# APZ42_015149, Serine/threonine protein phosphatase 2A regulatory subunit, Daphnia magna

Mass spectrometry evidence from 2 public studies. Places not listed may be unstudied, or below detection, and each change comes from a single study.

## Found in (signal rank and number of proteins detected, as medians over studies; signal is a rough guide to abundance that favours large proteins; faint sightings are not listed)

  whole body; #1300 of 4400 (1 study)
  gut; #1500 of 5000 (1 study)
  whole organism; #1400 of 2300 (1 study)